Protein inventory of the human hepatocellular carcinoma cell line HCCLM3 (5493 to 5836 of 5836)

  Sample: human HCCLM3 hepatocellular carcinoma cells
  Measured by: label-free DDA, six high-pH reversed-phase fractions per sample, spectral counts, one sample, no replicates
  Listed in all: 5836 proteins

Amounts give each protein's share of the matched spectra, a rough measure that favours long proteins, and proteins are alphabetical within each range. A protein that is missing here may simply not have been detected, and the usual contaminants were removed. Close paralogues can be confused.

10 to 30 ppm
{"gene_name": "AADAC", "description": "Arylacetamide deacetylase"}
{"gene_name": "AARSD1", "description": "Alanyl-tRNA editing protein Aarsd1"}
{"gene_name": "ABHD16A", "description": "Phosphatidylserine lipase ABHD16A"}
{"gene_name": "ABL2", "description": "Tyrosine-protein kinase ABL2"}
{"gene_name": "ACAD11", "description": "Acyl-CoA dehydrogenase family member 11"}
{"gene_name": "ACTR6", "description": "Actin-related protein 6"}
{"gene_name": "ACVR1", "description": "Activin receptor type-1"}
{"gene_name": "ADAM28", "description": "Disintegrin and metalloproteinase domain-containing protein 28"}
{"gene_name": "AGGF1", "description": "Angiogenic factor with G patch and FHA domains 1"}
{"gene_name": "AGPAT3", "description": "1-acyl-sn-glycerol-3-phosphate acyltransferase gamma"}
{"gene_name": "AJUBA", "description": "LIM domain-containing protein ajuba"}
{"gene_name": "AK6", "description": "Adenylate kinase isoenzyme 6"}
{"gene_name": "ALOX5", "description": "Polyunsaturated fatty acid 5-lipoxygenase"}
{"gene_name": "ANKS4B", "description": "Ankyrin repeat and SAM domain-containing protein 4B"}
{"gene_name": "AP5S1", "description": "AP-5 complex subunit sigma-1"}
{"gene_name": "APOE", "description": "Apolipoprotein E"}
{"gene_name": "AR", "description": "Androgen receptor"}
{"gene_name": "ARHGAP32", "description": "Rho GTPase-activating protein 32"}
{"gene_name": "ATG12", "description": "Ubiquitin-like protein ATG12"}
{"gene_name": "ATP6V1F", "description": "V-type proton ATPase subunit F"}
{"gene_name": "ATP9B", "description": "Probable phospholipid-transporting ATPase IIB"}
{"gene_name": "ATXN7", "description": "Ataxin-7"}
{"gene_name": "B4GALT3", "description": "Beta-1,4-galactosyltransferase 3"}
{"gene_name": "B4GALT4", "description": "Beta-1,4-galactosyltransferase 4"}
{"gene_name": "B4GALT7", "description": "Beta-1,4-galactosyltransferase 7"}
{"gene_name": "BCAM", "description": "Basal cell adhesion molecule"}
{"gene_name": "BCKDHB", "description": "2-oxoisovalerate dehydrogenase subunit beta, mitochondrial"}
{"gene_name": "BCL9", "description": "B-cell CLL/lymphoma 9 protein"}
{"gene_name": "BHLHE40", "description": "Class E basic helix-loop-helix protein 40"}
{"gene_name": "BICD1", "description": "Protein bicaudal D homolog 1"}
{"gene_name": "BLOC1S1", "description": "Biogenesis of lysosome-related organelles complex 1 subunit 1"}
{"gene_name": "BLOC1S2", "description": "Biogenesis of lysosome-related organelles complex 1 subunit 2"}
{"gene_name": "BLOC1S4", "description": "Biogenesis of lysosome-related organelles complex 1 subunit 4"}
{"gene_name": "BLOC1S5", "description": "Biogenesis of lysosome-related organelles complex 1 subunit 5"}
{"gene_name": "BRF1", "description": "Transcription factor IIIB 90 kDa subunit"}
{"gene_name": "C12orf57", "description": "Protein C10"}
{"gene_name": "C15orf39", "description": "Uncharacterized protein C15orf39"}
{"gene_name": "C2orf49", "description": "Ashwin"}
{"gene_name": "C7orf25", "description": "UPF0415 protein C7orf25"}
{"gene_name": "C8orf76", "description": "Uncharacterized protein C8orf76"}
{"gene_name": "CACTIN", "description": "Splicing factor Cactin"}
{"gene_name": "CBX4", "description": "E3 SUMO-protein ligase CBX4"}
{"gene_name": "CCDC32", "description": "Coiled-coil domain-containing protein 32"}
{"gene_name": "CCDC50", "description": "Coiled-coil domain-containing protein 50"}
{"gene_name": "CCDC59", "description": "Thyroid transcription factor 1-associated protein 26"}
{"gene_name": "CCNL1", "description": "Cyclin-L1"}
{"gene_name": "CD320", "description": "CD320 antigen"}
{"gene_name": "CD36", "description": "Platelet glycoprotein 4"}
{"gene_name": "CDC7", "description": "Cell division cycle 7-related protein kinase"}
{"gene_name": "CDK8", "description": "Cyclin-dependent kinase 8"}
{"gene_name": "CDR2L", "description": "Cerebellar degeneration-related protein 2-like"}
{"gene_name": "CENPC", "description": "Centromere protein C"}
{"gene_name": "CEP164", "description": "Centrosomal protein of 164 kDa"}
{"gene_name": "CEP350", "description": "Centrosome-associated protein 350"}
{"gene_name": "CEP44", "description": "Centrosomal protein of 44 kDa"}
{"gene_name": "CEP76", "description": "Centrosomal protein of 76 kDa"}
{"gene_name": "CFDP1", "description": "Craniofacial development protein 1"}
{"gene_name": "CHPT1", "description": "Cholinephosphotransferase 1"}
{"gene_name": "CHTF18", "description": "Chromosome transmission fidelity protein 18 homolog"}
{"gene_name": "CLP1", "description": "Polyribonucleotide 5'-hydroxyl-kinase Clp1"}
{"gene_name": "CNOT8", "description": "CCR4-NOT transcription complex subunit 8"}
{"gene_name": "COMMD7", "description": "COMM domain-containing protein 7"}
{"gene_name": "CPEB4", "description": "Cytoplasmic polyadenylation element-binding protein 4"}
{"gene_name": "CST3", "description": "Cystatin-C"}
{"gene_name": "CTBS", "description": "Di-N-acetylchitobiase"}
{"gene_name": "CUEDC2", "description": "CUE domain-containing protein 2"}
{"gene_name": "DAB2IP", "description": "Disabled homolog 2-interacting protein"}
{"gene_name": "DCUN1D4", "description": "DCN1-like protein 4"}
{"gene_name": "DDA1", "description": "DET1- and DDB1-associated protein 1"}
{"gene_name": "DDHD2", "description": "Triacylglycerol hydrolase DDHD2"}
{"gene_name": "DDX3Y", "description": "ATP-dependent RNA helicase DDX3Y"}
{"gene_name": "DENND11", "description": "DENN domain-containing protein 11"}
{"gene_name": "DENND6A", "description": "Protein DENND6A"}
{"gene_name": "DHRS4", "description": "Dehydrogenase/reductase SDR family member 4"}
{"gene_name": "DIS3L", "description": "DIS3-like exonuclease 1"}
{"gene_name": "DMAC2", "description": "Distal membrane-arm assembly complex protein 2"}
{"gene_name": "DMD", "description": "Dystrophin"}
{"gene_name": "DNASE1L1", "description": "Deoxyribonuclease-1-like 1"}
{"gene_name": "DPAGT1", "description": "UDP-N-acetylglucosamine--dolichyl-phosphate N-acetylglucosaminephosphotransferase"}
{"gene_name": "DPH3", "description": "Diphthamide biosynthesis protein 3"}
{"gene_name": "DPH5", "description": "Diphthine methyl ester synthase"}
{"gene_name": "DPY30", "description": "Protein dpy-30 homolog"}
{"gene_name": "DROSHA", "description": "Ribonuclease 3"}
{"gene_name": "DUS1L", "description": "tRNA-dihydrouridine(16/17) synthase [NAD(P)(+)]-like"}
{"gene_name": "EFCAB14", "description": "EF-hand calcium-binding domain-containing protein 14"}
{"gene_name": "EML1", "description": "Echinoderm microtubule-associated protein-like 1"}
{"gene_name": "EMSY", "description": "BRCA2-interacting transcriptional repressor EMSY"}
{"gene_name": "EPPK1", "description": "Epiplakin"}
{"gene_name": "ERI1", "description": "3'-5' exoribonuclease 1"}
{"gene_name": "ERRFI1", "description": "ERBB receptor feedback inhibitor 1"}
{"gene_name": "ESCO2", "description": "N-acetyltransferase ESCO2"}
{"gene_name": "ESS2", "description": "Splicing factor ESS-2 homolog"}
{"gene_name": "EYA3", "description": "Protein phosphatase EYA3"}
{"gene_name": "FAIM", "description": "Fas apoptotic inhibitory molecule 1"}
{"gene_name": "FAM107B", "description": "Protein FAM107B"}
{"gene_name": "FAM110B", "description": "Protein FAM110B"}
{"gene_name": "FAM136A", "description": "Protein FAM136A"}
{"gene_name": "FAM76B", "description": "Protein FAM76B"}
{"gene_name": "FBXL20", "description": "F-box/LRR-repeat protein 20"}
{"gene_name": "FBXO11", "description": "F-box only protein 11"}
{"gene_name": "FBXO4", "description": "F-box only protein 4"}
{"gene_name": "FBXW2", "description": "F-box/WD repeat-containing protein 2"}
{"gene_name": "FCSK", "description": "L-fucose kinase"}
{"gene_name": "FDX1", "description": "Adrenodoxin, mitochondrial"}
{"gene_name": "FHIP2B", "description": "FHF complex subunit HOOK-interacting protein 2B"}
{"gene_name": "FIGNL1", "description": "Fidgetin-like protein 1"}
{"gene_name": "FITM2", "description": "Acyl-coenzyme A diphosphatase FITM2"}
{"gene_name": "FKBP7", "description": "Peptidyl-prolyl cis-trans isomerase FKBP7"}
{"gene_name": "FOXP1", "description": "Forkhead box protein P1"}
{"gene_name": "FYTTD1", "description": "UAP56-interacting factor"}
{"gene_name": "GAMT", "description": "Guanidinoacetate N-methyltransferase"}
{"gene_name": "GET1", "description": "Guided entry of tail-anchored proteins factor 1"}
{"gene_name": "GINS2", "description": "DNA replication complex GINS protein PSF2"}
{"gene_name": "GLMP", "description": "Glycosylated lysosomal membrane protein"}
{"gene_name": "GPATCH1", "description": "G patch domain-containing protein 1"}
{"gene_name": "GPATCH2", "description": "G patch domain-containing protein 2"}
{"gene_name": "GPX2", "description": "Glutathione peroxidase 2"}
{"gene_name": "GSTM4", "description": "Glutathione S-transferase Mu 4"}
{"gene_name": "GTPBP3", "description": "5-taurinomethyluridine-[tRNA] synthase subunit GTPB3, mitochondrial"}
{"gene_name": "GUK1", "description": "Guanylate kinase"}
{"gene_name": "HAUS1", "description": "HAUS augmin-like complex subunit 1"}
{"gene_name": "HAUS8", "description": "HAUS augmin-like complex subunit 8"}
{"gene_name": "HDAC8", "description": "Histone deacetylase 8"}
{"gene_name": "HDAC9", "description": "Histone deacetylase 9"}
{"gene_name": "HIKESHI", "description": "Protein Hikeshi"}
{"gene_name": "HIRA", "description": "Protein HIRA"}
{"gene_name": "HSPA2", "description": "Heat shock-related 70 kDa protein 2"}
{"gene_name": "IBTK", "description": "Inhibitor of Bruton tyrosine kinase"}
{"gene_name": "IFT22", "description": "Intraflagellar transport protein 22 homolog"}
{"gene_name": "ILRUN", "description": "Protein ILRUN"}
{"gene_name": "INO80", "description": "Chromatin-remodeling ATPase INO80"}
{"gene_name": "INPP5F", "description": "Phosphatidylinositide phosphatase SAC2"}
{"gene_name": "INTS10", "description": "Integrator complex subunit 10"}
{"gene_name": "INTS15", "description": "Integrator complex subunit 15"}
{"gene_name": "ISCU", "description": "Iron-sulfur cluster assembly enzyme ISCU"}
{"gene_name": "ITGA1", "description": "Integrin alpha-1"}
{"gene_name": "ITPRIP", "description": "Inositol 1,4,5-trisphosphate receptor-interacting protein"}
{"gene_name": "ITPRIPL2", "description": "Inositol 1,4,5-trisphosphate receptor-interacting protein-like 2"}
{"gene_name": "JADE2", "description": "E3 ubiquitin-protein ligase Jade-2"}
{"gene_name": "JADE3", "description": "Protein Jade-3"}
{"gene_name": "KAT6B", "description": "Histone acetyltransferase KAT6B"}
{"gene_name": "KATNAL1", "description": "Katanin p60 ATPase-containing subunit A-like 1"}
{"gene_name": "KATNBL1", "description": "KATNB1-like protein 1"}
{"gene_name": "KBTBD2", "description": "Kelch repeat and BTB domain-containing protein 2"}
{"gene_name": "KCNH4", "description": "Voltage-gated delayed rectifier potassium channel KCNH4"}
{"gene_name": "KCNN4", "description": "Intermediate conductance calcium-activated potassium channel protein 4"}
{"gene_name": "KDM2B", "description": "Lysine-specific demethylase 2B"}
{"gene_name": "KIF20A", "description": "Kinesin-like protein KIF20A"}
{"gene_name": "KLHDC2", "description": "Kelch domain-containing protein 2"}
{"gene_name": "LCP1", "description": "Plastin-2"}
{"gene_name": "LDAH", "description": "Lipid droplet-associated hydrolase"}
{"gene_name": "LENG9", "description": "Leukocyte receptor cluster member 9"}
{"gene_name": "LGALSL", "description": "Galectin-related protein"}
{"gene_name": "LIN9", "description": "Protein lin-9 homolog"}
{"gene_name": "LONRF2", "description": "LON peptidase N-terminal domain and RING finger protein 2"}
{"gene_name": "LPGAT1", "description": "Acyl-CoA:lysophosphatidylglycerol acyltransferase 1"}
{"gene_name": "LRIF1", "description": "Ligand-dependent nuclear receptor-interacting factor 1"}
{"gene_name": "LRRC41", "description": "Leucine-rich repeat-containing protein 41"}
{"gene_name": "LSM6", "description": "U6 snRNA-associated Sm-like protein LSm6"}
{"gene_name": "LSM7", "description": "U6 snRNA-associated Sm-like protein LSm7"}
{"gene_name": "MAGEC2", "description": "Melanoma-associated antigen C2"}
{"gene_name": "MALSU1", "description": "Mitochondrial assembly of ribosomal large subunit protein 1"}
{"gene_name": "MAN1A2", "description": "Mannosyl-oligosaccharide 1,2-alpha-mannosidase IB"}
{"gene_name": "MAN2B2", "description": "Epididymis-specific alpha-mannosidase"}
{"gene_name": "MAP2K7", "description": "Dual specificity mitogen-activated protein kinase kinase 7"}
{"gene_name": "MAPK13", "description": "Mitogen-activated protein kinase 13"}
{"gene_name": "MAST3", "description": "Microtubule-associated serine/threonine-protein kinase 3"}
{"gene_name": "MBD4", "description": "Methyl-CpG-binding domain protein 4"}
{"gene_name": "MED30", "description": "Mediator of RNA polymerase II transcription subunit 30"}
{"gene_name": "MEGF9", "description": "Multiple epidermal growth factor-like domains protein 9"}
{"gene_name": "METTL25B", "description": "Methyltransferase-like protein 25B"}
{"gene_name": "MIER1", "description": "Mesoderm induction early response protein 1"}
{"gene_name": "MIF4GD", "description": "MIF4G domain-containing protein"}
{"gene_name": "MINK1", "description": "Misshapen-like kinase 1"}
{"gene_name": "MOSPD1", "description": "Motile sperm domain-containing protein 1"}
{"gene_name": "MPHOSPH6", "description": "M-phase phosphoprotein 6"}
{"gene_name": "MRPL50", "description": "Large ribosomal subunit protein mL50"}
{"gene_name": "MTARC1", "description": "Mitochondrial amidoxime-reducing component 1"}
{"gene_name": "MTF1", "description": "Metal regulatory transcription factor 1"}
{"gene_name": "MTMR3", "description": "Phosphatidylinositol-3,5-bisphosphate 3-phosphatase MTMR3"}
{"gene_name": "MTRES1", "description": "Mitochondrial transcription rescue factor 1"}
{"gene_name": "MTRR", "description": "Methionine synthase reductase"}
{"gene_name": "MYO19", "description": "Unconventional myosin-XIX"}
{"gene_name": "MZT2B", "description": "Mitotic-spindle organizing protein 2B"}
{"gene_name": "N4BP2", "description": "NEDD4-binding protein 2"}
{"gene_name": "NADK", "description": "NAD kinase"}
{"gene_name": "NANP", "description": "N-acylneuraminate-9-phosphatase"}
{"gene_name": "NDFIP1", "description": "NEDD4 family-interacting protein 1"}
{"gene_name": "NDUFAF5", "description": "Arginine-hydroxylase NDUFAF5, mitochondrial"}
{"gene_name": "NDUFAF6", "description": "NADH dehydrogenase (ubiquinone) complex I, assembly factor 6"}
{"gene_name": "NEK1", "description": "Serine/threonine-protein kinase Nek1"}
{"gene_name": "NEURL4", "description": "Neuralized-like protein 4"}
{"gene_name": "NISCH", "description": "Nischarin"}
{"gene_name": "NME4", "description": "Nucleoside diphosphate kinase, mitochondrial"}
{"gene_name": "NPHP3", "description": "Nephrocystin-3"}
{"gene_name": "NR1H2", "description": "Oxysterols receptor LXR-beta"}
{"gene_name": "NSD1", "description": "Histone-lysine N-methyltransferase, H3 lysine-36 specific"}
{"gene_name": "OBSCN", "description": "Obscurin"}
{"gene_name": "ORAI2", "description": "Protein orai-2"}
{"gene_name": "ORC1", "description": "Origin recognition complex subunit 1"}
{"gene_name": "OSGIN1", "description": "Oxidative stress-induced growth inhibitor 1"}
{"gene_name": "OSMR", "description": "Oncostatin-M-specific receptor subunit beta"}
{"gene_name": "OTUD5", "description": "OTU domain-containing protein 5"}
{"gene_name": "OXNAD1", "description": "Oxidoreductase NAD-binding domain-containing protein 1"}
{"gene_name": "PABIR2", "description": "PABIR family member 2"}
{"gene_name": "PACC1", "description": "Proton-activated chloride channel"}
{"gene_name": "PARS2", "description": "Probable proline--tRNA ligase, mitochondrial"}
{"gene_name": "PDSS1", "description": "All trans-polyprenyl-diphosphate synthase PDSS1"}
{"gene_name": "PHAF1", "description": "Phagosome assembly factor 1"}
{"gene_name": "PHETA1", "description": "Sesquipedalian-1"}
{"gene_name": "PHF1", "description": "PHD finger protein 1"}
{"gene_name": "PHF10", "description": "PHD finger protein 10"}
{"gene_name": "PI4K2B", "description": "Phosphatidylinositol 4-kinase type 2-beta"}
{"gene_name": "PIK3C2B", "description": "Phosphatidylinositol 4-phosphate 3-kinase C2 domain-containing subunit beta"}
{"gene_name": "PIPSL", "description": "Putative PIP5K1A and PSMD4-like protein"}
{"gene_name": "PISD", "description": "Phosphatidylserine decarboxylase proenzyme, mitochondrial"}
{"gene_name": "PKN3", "description": "Serine/threonine-protein kinase N3"}
{"gene_name": "PLA2G15", "description": "Lysosomal phospholipase A and acyltransferase"}
{"gene_name": "PLCL2", "description": "Inactive phospholipase C-like protein 2"}
{"gene_name": "PLEKHG2", "description": "Pleckstrin homology domain-containing family G member 2"}
{"gene_name": "PLEKHO1", "description": "Pleckstrin homology domain-containing family O member 1"}
{"gene_name": "PLPP3", "description": "Phospholipid phosphatase 3"}
{"gene_name": "PNISR", "description": "Arginine/serine-rich protein PNISR"}
{"gene_name": "POGLUT2", "description": "Protein O-glucosyltransferase 2"}
{"gene_name": "PPP1R13L", "description": "RelA-associated inhibitor"}
{"gene_name": "PRKCQ", "description": "Protein kinase C theta type"}
{"gene_name": "PROSER2", "description": "Proline and serine-rich protein 2"}
{"gene_name": "PSD3", "description": "PH and SEC7 domain-containing protein 3"}
{"gene_name": "PTBP2", "description": "Polypyrimidine tract-binding protein 2"}
{"gene_name": "PTEN", "description": "Phosphatidylinositol 3,4,5-trisphosphate 3-phosphatase and dual-specificity protein phosphatase PTEN"}
{"gene_name": "PTGS2", "description": "Prostaglandin G/H synthase 2"}
{"gene_name": "PTPRH", "description": "Receptor-type tyrosine-protein phosphatase H"}
{"gene_name": "PTRHD1", "description": "Putative peptidyl-tRNA hydrolase PTRHD1"}
{"gene_name": "PUS10", "description": "tRNA pseudouridine synthase Pus10"}
{"gene_name": "PUS3", "description": "tRNA pseudouridine(38/39) synthase"}
{"gene_name": "PYGO2", "description": "Pygopus homolog 2"}
{"gene_name": "RAB3B", "description": "Ras-related protein Rab-3B"}
{"gene_name": "RAD51AP1", "description": "RAD51-associated protein 1"}
{"gene_name": "RAD51C", "description": "DNA repair protein RAD51 homolog 3"}
{"gene_name": "RANBP10", "description": "Ran-binding protein 10"}
{"gene_name": "RB1", "description": "Retinoblastoma-associated protein"}
{"gene_name": "REEP4", "description": "Receptor expression-enhancing protein 4"}
{"gene_name": "RHOQ", "description": "Rho-related GTP-binding protein RhoQ"}
{"gene_name": "RILP", "description": "Rab-interacting lysosomal protein"}
{"gene_name": "RLF", "description": "Zinc finger protein Rlf"}
{"gene_name": "RNASEL", "description": "2-5A-dependent ribonuclease"}
{"gene_name": "RPS6KC1", "description": "Ribosomal protein S6 kinase delta-1"}
{"gene_name": "RPUSD4", "description": "Pseudouridylate synthase RPUSD4, mitochondrial"}
{"gene_name": "RRP36", "description": "Ribosomal RNA processing protein 36 homolog"}
{"gene_name": "RSPRY1", "description": "RING finger and SPRY domain-containing protein 1"}
{"gene_name": "RWDD4", "description": "RWD domain-containing protein 4"}
{"gene_name": "SDR16C5", "description": "Epidermal retinol dehydrogenase 2"}
{"gene_name": "SEMA4B", "description": "Semaphorin-4B"}
{"gene_name": "SERPINB2", "description": "Plasminogen activator inhibitor 2"}
{"gene_name": "SETD1A", "description": "Histone-lysine N-methyltransferase SETD1A"}
{"gene_name": "SETX", "description": "Probable helicase senataxin"}
{"gene_name": "SGF29", "description": "SAGA-associated factor 29"}
{"gene_name": "SIPA1", "description": "Signal-induced proliferation-associated protein 1"}
{"gene_name": "SIRPA", "description": "Tyrosine-protein phosphatase non-receptor type substrate 1"}
{"gene_name": "SIRT3", "description": "NAD-dependent protein deacetylase sirtuin-3, mitochondrial"}
{"gene_name": "SKA1", "description": "SKA complex subunit 1"}
{"gene_name": "SLC25A46", "description": "Mitochondrial outer membrane protein SLC25A46"}
{"gene_name": "SLC25A51", "description": "Mitochondrial nicotinamide adenine dinucleotide transporter SLC25A51"}
{"gene_name": "SLC2A13", "description": "Proton myo-inositol cotransporter"}
{"gene_name": "SLC39A11", "description": "Zinc transporter ZIP11"}
{"gene_name": "SLC43A2", "description": "Large neutral amino acids transporter small subunit 4"}
{"gene_name": "SLC5A6", "description": "Sodium-dependent multivitamin transporter"}
{"gene_name": "SLC7A1", "description": "High affinity cationic amino acid transporter 1"}
{"gene_name": "SMDT1", "description": "Essential MCU regulator, mitochondrial"}
{"gene_name": "SMIM12", "description": "Small integral membrane protein 12"}
{"gene_name": "SPAG7", "description": "Sperm-associated antigen 7"}
{"gene_name": "SPC25", "description": "Kinetochore protein Spc25"}
{"gene_name": "SPIRE1", "description": "Protein spire homolog 1"}
{"gene_name": "SPTBN2", "description": "Spectrin beta chain, non-erythrocytic 2"}
{"gene_name": "STS", "description": "Steryl-sulfatase"}
{"gene_name": "SYT13", "description": "Synaptotagmin-13"}
{"gene_name": "TAB2", "description": "TGF-beta-activated kinase 1 and MAP3K7-binding protein 2"}
{"gene_name": "TAFAZZIN", "description": "Tafazzin"}
{"gene_name": "TAMM41", "description": "Phosphatidate cytidylyltransferase, mitochondrial"}
{"gene_name": "TANK", "description": "TRAF family member-associated NF-kappa-B activator"}
{"gene_name": "TBC1D10A", "description": "TBC1 domain family member 10A"}
{"gene_name": "TBC1D14", "description": "TBC1 domain family member 14"}
{"gene_name": "TBC1D7", "description": "TBC1 domain family member 7"}
{"gene_name": "TECPR2", "description": "Tectonin beta-propeller repeat-containing protein 2"}
{"gene_name": "TEP1", "description": "Telomerase protein component 1"}
{"gene_name": "TEPSIN", "description": "AP-4 complex accessory subunit Tepsin"}
{"gene_name": "TERF2", "description": "Telomeric repeat-binding factor 2"}
{"gene_name": "THEM4", "description": "Acyl-coenzyme A thioesterase THEM4"}
{"gene_name": "TICRR", "description": "Treslin"}
{"gene_name": "TIMM22", "description": "Mitochondrial import inner membrane translocase subunit Tim22"}
{"gene_name": "TIMM9", "description": "Mitochondrial import inner membrane translocase subunit Tim9"}
{"gene_name": "TLE3", "description": "Transducin-like enhancer protein 3"}
{"gene_name": "TMEM120B", "description": "Transmembrane protein 120B"}
{"gene_name": "TMEM163", "description": "Transmembrane protein 163"}
{"gene_name": "TMEM50A", "description": "Transmembrane protein 50A"}
{"gene_name": "TMEM59", "description": "Transmembrane protein 59"}
{"gene_name": "TOMM5", "description": "Mitochondrial import receptor subunit TOM5 homolog"}
{"gene_name": "TONSL", "description": "Tonsoku-like protein"}
{"gene_name": "TP53I3", "description": "Quinone oxidoreductase PIG3"}
{"gene_name": "TPRN", "description": "Taperin"}
{"gene_name": "TRAPPC10", "description": "Trafficking protein particle complex subunit 10"}
{"gene_name": "TRAPPC5", "description": "Trafficking protein particle complex subunit 5"}
{"gene_name": "TRAPPC9", "description": "Trafficking protein particle complex subunit 9"}
{"gene_name": "TRIM3", "description": "Tripartite motif-containing protein 3"}
{"gene_name": "TRIM31", "description": "E3 ubiquitin-protein ligase TRIM31"}
{"gene_name": "TRIM44", "description": "Tripartite motif-containing protein 44"}
{"gene_name": "TRIM65", "description": "E3 ubiquitin-protein ligase TRIM65"}
{"gene_name": "TRPM7", "description": "Transient receptor potential cation channel subfamily M member 7"}
{"gene_name": "TSR3", "description": "18S rRNA aminocarboxypropyltransferase"}
{"gene_name": "TTC28", "description": "Tetratricopeptide repeat protein 28"}
{"gene_name": "TTC39A", "description": "Tetratricopeptide repeat protein 39A"}
{"gene_name": "TUBGCP4", "description": "Gamma-tubulin complex component 4"}
{"gene_name": "TUBGCP5", "description": "Gamma-tubulin complex component 5"}
{"gene_name": "TUFT1", "description": "Tuftelin"}
{"gene_name": "TXNDC15", "description": "Thioredoxin domain-containing protein 15"}
{"gene_name": "UBIAD1", "description": "UbiA prenyltransferase domain-containing protein 1"}
{"gene_name": "UBL5", "description": "Ubiquitin-like protein 5"}
{"gene_name": "UGCG", "description": "Ceramide glucosyltransferase"}
{"gene_name": "UGT1A3", "description": "UDP-glucuronosyltransferase 1A3"}
{"gene_name": "UNC93B1", "description": "Protein unc-93 homolog B1"}
{"gene_name": "UQCC2", "description": "Ubiquinol-cytochrome c reductase complex assembly factor 2"}
{"gene_name": "USP33", "description": "Ubiquitin carboxyl-terminal hydrolase 33"}
{"gene_name": "USP46", "description": "Ubiquitin carboxyl-terminal hydrolase 46"}
{"gene_name": "VKORC1", "description": "Vitamin K epoxide reductase complex subunit 1"}
{"gene_name": "VLDLR", "description": "Very low-density lipoprotein receptor"}
{"gene_name": "VMA12", "description": "Vacuolar ATPase assembly protein VMA12"}
{"gene_name": "VPS13D", "description": "Intermembrane lipid transfer protein VPS13D"}
{"gene_name": "VPS72", "description": "Vacuolar protein sorting-associated protein 72 homolog"}
{"gene_name": "VPS9D1", "description": "VPS9 domain-containing protein 1"}
{"gene_name": "WDR24", "description": "GATOR2 complex protein WDR24"}
{"gene_name": "WRN", "description": "Bifunctional 3'-5' exonuclease/ATP-dependent helicase WRN"}
{"gene_name": "WWTR1", "description": "WW domain-containing transcription regulator protein 1"}
{"gene_name": "XRCC3", "description": "DNA repair protein XRCC3"}
{"gene_name": "YEATS2", "description": "YEATS domain-containing protein 2"}
{"gene_name": "YIF1B", "description": "Protein YIF1B"}
{"gene_name": "YIPF4", "description": "Protein YIPF4"}
{"gene_name": "ZDHHC9", "description": "Palmitoyltransferase ZDHHC9"}
{"gene_name": "ZER1", "description": "Protein zer-1 homolog"}
{"gene_name": "ZMYM1", "description": "Zinc finger MYM-type protein 1"}
{"gene_name": "ZMYM2", "description": "Zinc finger MYM-type protein 2"}
{"gene_name": "ZNF281", "description": "Zinc finger protein 281"}
{"gene_name": "ZNF3", "description": "Zinc finger protein 3"}
{"gene_name": "ZNF512B", "description": "Zinc finger protein 512B"}
{"gene_name": "ZWINT", "description": "Outer kinetochore KNL1 complex subunit ZWINT"}